Sus scrofa collagen alpha-1(XII) chain isoform X2 (XP_013848274.2)

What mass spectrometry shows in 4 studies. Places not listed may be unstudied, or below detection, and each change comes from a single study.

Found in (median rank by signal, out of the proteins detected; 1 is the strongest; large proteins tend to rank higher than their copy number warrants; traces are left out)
  maxillary alveolar bone	#8 of 430 (1 study)
  mandibular alveolar bone	#14 of 400 (1 study)
  skeletal muscle (thigh)	#170 of 1700 (1 study)
  skeletal muscle (upper arm)	#200 of 1600 (1 study)
  skeletal muscle	#610 of 1400 (1 study)
  muscle satellite cells	#900 of 2700 (1 study)